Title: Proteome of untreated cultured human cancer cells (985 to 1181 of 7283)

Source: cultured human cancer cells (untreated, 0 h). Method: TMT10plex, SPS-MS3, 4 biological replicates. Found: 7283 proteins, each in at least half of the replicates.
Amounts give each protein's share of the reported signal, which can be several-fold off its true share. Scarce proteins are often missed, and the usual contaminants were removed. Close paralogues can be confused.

gene	protein	share (%)
OAT	Ornithine aminotransferase, mitochondrial	0.02
SH3GLB2	Endophilin-B2	0.02
RBM6	RNA-binding protein 6	0.02
CPD	Carboxypeptidase D	0.02
RCN2	Reticulocalbin-2	0.02
ACSL3	Fatty acid CoA ligase Acsl3	0.02
BCAS2	Pre-mRNA-splicing factor SPF27	0.02
P3H1	Prolyl 3-hydroxylase 1	0.02
NVL	Nuclear valosin-containing protein-like	0.02
PI15	Peptidase inhibitor 15	0.02
COPS5	COP9 signalosome complex subunit 5	0.02
GTPBP4	GTP-binding protein 4	0.02
HECTD1	E3 ubiquitin-protein ligase	0.02
PSME3	Proteasome activator complex subunit 3	0.02
UBE2L3	Ubiquitin-conjugating enzyme E2 L3	0.02
S100A4	Protein S100-A4	0.02
CCDC86	Coiled-coil domain-containing protein 86	0.02
MRPL27	Large ribosomal subunit protein bL27m	0.02
AQR	RNA helicase aquarius	0.02
GCC2	GRIP and coiled-coil domain-containing protein 2	0.02
PPP1R10	Serine/threonine-protein phosphatase 1 regulatory subunit 10	0.02
RBM12	RNA-binding protein 12	0.02
ALDH18A1	Delta-1-pyrroline-5-carboxylate synthase	0.02
ABCE1	ATP-binding cassette sub-family E member 1	0.02
G3BP2	Ras GTPase-activating protein-binding protein 2	0.02
IDE	Insulin-degrading enzyme	0.02
HK1	Hexokinase-1	0.02
CPSF1	Cleavage and polyadenylation specificity factor subunit 1	0.02
LAMC1	Laminin subunit gamma-1	0.02
RAC1/RAC2	Ras-related C3 botulinum toxin substrate 1	0.02
TRIM33	E3 ubiquitin-protein ligase TRIM33	0.02
ROCK2	Rho-associated protein kinase 2	0.02
RECQL	ATP-dependent DNA helicase Q1	0.02
PLCB3	1-phosphatidylinositol 4,5-bisphosphate phosphodiesterase beta-3	0.02
ITGB1	Integrin beta-1	0.02
FAU	Ubiquitin-like FUBI-ribosomal protein eS30 fusion protein	0.02
BIN1	Myc box-dependent-interacting protein 1	0.02
DNAAF5	Dynein axonemal assembly factor 5	0.02
LARS2	Leucine--tRNA ligase, mitochondrial	0.019
EZR	Ezrin	0.019
TMED10	Transmembrane emp24 domain-containing protein 10	0.019
RSF1	Remodeling and spacing factor 1	0.019
TIA1	Cytotoxic granule associated RNA binding protein TIA1	0.019
CRABP1	Cellular retinoic acid-binding protein 1	0.019
SPIN1	Spindlin-1	0.019
MRPL30	Large ribosomal subunit protein uL30m	0.019
LSM12	Protein LSM12	0.019
SRPK1	SRSF protein kinase 1	0.019
ZMYND8	MYND-type zinc finger-containing chromatin reader ZMYND8	0.019
PYCR2	Pyrroline-5-carboxylate reductase 2	0.019
SUB1	Activated RNA polymerase II transcriptional coactivator p15	0.019
PPAN	Suppressor of SWI4 1 homolog	0.019
COTL1	Coactosin-like protein	0.019
PCYT1A	Choline-phosphate cytidylyltransferase A	0.019
EIF1AX/EIF1AY	Eukaryotic translation initiation factor 1A, X-chromosomal	0.019
PCF11	Pre-mRNA cleavage complex 2 protein Pcf11	0.019
ANXA2/ANXA2P2	Annexin A2	0.019
MRPS16	Small ribosomal subunit protein bS16m	0.019
ALMS1	Centrosome-associated protein ALMS1	0.019
SRP9	Signal recognition particle 9 kDa protein	0.019
PDLIM5	PDZ and LIM domain protein 5	0.019
PGP	Glycerol-3-phosphate phosphatase	0.019
POGZ	Pogo transposable element with ZNF domain	0.019
MCM5	DNA replication licensing factor MCM5	0.019
CBS	Cystathionine beta-synthase	0.019
PSMA6	Proteasome subunit alpha type-6	0.019
RBM12B	RNA-binding protein 12B	0.019
ELOC	Elongin-C	0.019
NRK	Nik-related protein kinase	0.019
MPHOSPH6	M-phase phosphoprotein 6	0.019
SYMPK	Symplekin	0.019
EIF2B2	Translation initiation factor eIF2B subunit beta	0.019
WRNIP1	ATPase WRNIP1	0.019
PCMT1	Protein-L-isoaspartate(D-aspartate) O-methyltransferase	0.019
RBM15	RNA-binding protein 15	0.019
UBXN1	UBX domain-containing protein 1	0.019
FOXK1	Forkhead box protein K1	0.019
GRB2	Growth factor receptor-bound protein 2	0.019
SPAG9	C-Jun-amino-terminal kinase-interacting protein 4	0.019
PYM1	Partner of Y14 and mago	0.019
RBBP6	E3 ubiquitin-protein ligase RBBP6	0.019
ARID2	AT-rich interactive domain-containing protein 2	0.019
IGF2BP2	Insulin-like growth factor 2 mRNA-binding protein 2	0.019
ZCCHC3	Zinc finger CCHC domain-containing protein 3	0.019
ARHGEF7	Rho guanine nucleotide exchange factor 7	0.019
UBQLN1	Ubiquilin-1	0.019
ENY2	Transcription and mRNA export factor ENY2	0.018
UGP2	UTP--glucose-1-phosphate uridylyltransferase	0.018
TRIP12	E3 ubiquitin-protein ligase TRIP12	0.018
SEC23A	Protein transport protein Sec23A	0.018
FHL3	Four and a half LIM domains protein 3	0.018
ESF1	ESF1 homolog	0.018
HAUS6	HAUS augmin-like complex subunit 6	0.018
ZC3H13	Zinc finger CCCH domain-containing protein 13	0.018
PPP1CA	Serine/threonine-protein phosphatase PP1-alpha catalytic subunit	0.018
MAP2K1	Dual specificity mitogen-activated protein kinase kinase 1	0.018
BRD2	Bromodomain-containing protein 2	0.018
PTMA	Prothymosin alpha	0.018
EIF2AK2	Interferon-induced, double-stranded RNA-activated protein kinase	0.018
CHCHD3	MICOS complex subunit MIC19	0.018
GIT1	ARF GTPase-activating protein GIT1	0.018
AIMP1	Aminoacyl tRNA synthase complex-interacting multifunctional protein 1	0.018
CUL2	Cullin-2	0.018
GTF2E2	Transcription initiation factor IIE subunit beta	0.018
TRNT1	CCA tRNA nucleotidyltransferase 1, mitochondrial	0.018
RPS15	Small ribosomal subunit protein uS19	0.018
SALL4	Sal-like protein 4	0.018
TJP2	Tight junction protein 2	0.018
PSME2	Proteasome activator complex subunit 2	0.018
IK	Protein Red	0.018
SLC25A1	Tricarboxylate transport protein, mitochondrial	0.018
RPS6KA1	Ribosomal protein S6 kinase alpha-1	0.018
NSUN5	28S rRNA (cytosine-C(5))-methyltransferase	0.018
DDAH2	Putative hydrolase DDAH2	0.018
SEPTIN5	Septin-5	0.018
TIGAR	Fructose-2,6-bisphosphatase TIGAR	0.018
DDX50	ATP-dependent RNA helicase DDX50	0.018
RBM34	RNA-binding protein 34	0.018
CTNNA1	Catenin alpha-1	0.018
AMPD2	AMP deaminase 2	0.018
UHRF1	E3 ubiquitin-protein ligase UHRF1	0.018
ANLN	Anillin	0.018
DUT	Deoxyuridine 5'-triphosphate nucleotidohydrolase, mitochondrial	0.018
LRP1	Prolow-density lipoprotein receptor-related protein 1	0.018
WDHD1	WD repeat and HMG-box DNA-binding protein 1	0.018
CSTF2T	Cleavage stimulation factor subunit 2 tau variant	0.018
SWAP70	Switch-associated protein 70	0.018
RNF2	E3 ubiquitin-protein ligase RING2	0.018
HPRT1	Hypoxanthine-guanine phosphoribosyltransferase	0.018
HAGH	Hydroxyacylglutathione hydrolase, mitochondrial	0.018
ZC3H15	Zinc finger CCCH domain-containing protein 15	0.018
RUFY1	RUN and FYVE domain-containing protein 1	0.018
PSMA2	Proteasome subunit alpha type-2	0.018
CSTB	Cystatin-B	0.018
SRSF7	Serine/arginine-rich splicing factor 7	0.018
HMGA2	High mobility group AT-hook 2	0.018
PYGB	Glycogen phosphorylase, brain form	0.018
XPNPEP1	Xaa-Pro aminopeptidase 1	0.018
PCBP2	Poly(rC)-binding protein 2	0.018
PHPT1	14 kDa phosphohistidine phosphatase	0.018
NCOR1	Nuclear receptor corepressor 1	0.018
PTMS	Parathymosin	0.018
GLG1	Golgi apparatus protein 1	0.018
PFKL	ATP-dependent 6-phosphofructokinase, liver type	0.018
CASP3	Caspase-3	0.018
CLUH	Clustered mitochondria protein homolog	0.018
LIMS1	LIM and senescent cell antigen-like-containing domain protein 1	0.018
RABEP1	Rab GTPase-binding effector protein 1	0.018
YBX1	Y-box-binding protein 1	0.018
HSDL2	Hydroxysteroid dehydrogenase-like protein 2	0.018
GTPBP1	GTP-binding protein 1	0.018
SLC25A5	ADP/ATP translocase 2	0.018
SUMO1	Small ubiquitin-related modifier 1	0.018
PLIN3	Perilipin-3	0.018
SARS2	Serine--tRNA ligase, mitochondrial	0.018
KPNA2	Importin subunit alpha-1	0.018
CTBP2	C-terminal-binding protein 2	0.018
PDIA5	Protein disulfide-isomerase A5	0.017
FXR2	RNA-binding protein FXR2	0.017
UBR5	E3 ubiquitin-protein ligase UBR5	0.017
MBD3	Methyl-CpG-binding domain protein 3	0.017
DTYMK	Thymidylate kinase	0.017
BAG2	BAG family molecular chaperone regulator 2	0.017
DLAT	Dihydrolipoyllysine-residue acetyltransferase component of pyruvate dehydrogenase complex, mitochondrial	0.017
PLPBP	Pyridoxal phosphate homeostasis protein	0.017
MRPS7	Small ribosomal subunit protein uS7m	0.017
NPLOC4	Nuclear protein localization protein 4 homolog	0.017
ZC2HC1A	Zinc finger C2HC domain-containing protein 1A	0.017
TRIP6	Thyroid receptor-interacting protein 6	0.017
STAU2	Double-stranded RNA-binding protein Staufen homolog 2	0.017
SEC23B	Protein transport protein Sec23B	0.017
ALDH6A1	Methylmalonate-semialdehyde/malonate-semialdehyde dehydrogenase [acylating], mitochondrial	0.017
PC	Pyruvate carboxylase, mitochondrial	0.017
ADK	Adenosine kinase	0.017
NAB2	NGFI-A-binding protein 2	0.017
DKC1	H/ACA ribonucleoprotein complex subunit DKC1	0.017
PAPSS1	Bifunctional 3'-phosphoadenosine 5'-phosphosulfate synthase 1	0.017
UTP4	U3 small nucleolar RNA-associated protein 4 homolog	0.017
MDC1	Mediator of DNA damage checkpoint protein 1	0.017
SART1	U4/U6.U5 tri-snRNP-associated protein 1	0.017
EMG1	Ribosomal RNA small subunit methyltransferase NEP1	0.017
ANAPC7	Anaphase-promoting complex subunit 7	0.017
PPFIA1	Liprin-alpha-1	0.017
WASHC2A	WASH complex subunit 2A	0.017
NRDC	Nardilysin	0.017
SUZ12	Polycomb protein SUZ12	0.017
NEFH	Neurofilament heavy polypeptide	0.017
KIF3A	Kinesin-like protein KIF3A	0.017
ZC3HAV1	Zinc finger CCCH-type containing, antiviral 1	0.017
HSD17B10	3-hydroxyacyl-CoA dehydrogenase type-2	0.017
PCNP	PEST proteolytic signal-containing nuclear protein	0.017
HADH	Hydroxyacyl-coenzyme A dehydrogenase, mitochondrial	0.017
REPS1	RalBP1-associated Eps domain-containing protein 1	0.017
HELLS	Lymphoid-specific helicase	0.017
REEP5	Receptor expression-enhancing protein 5	0.017
OGT	UDP-N-acetylglucosamine--peptide N-acetylglucosaminyltransferase 110 kDa subunit	0.017
COL5A2	Collagen alpha-2(V) chain	0.017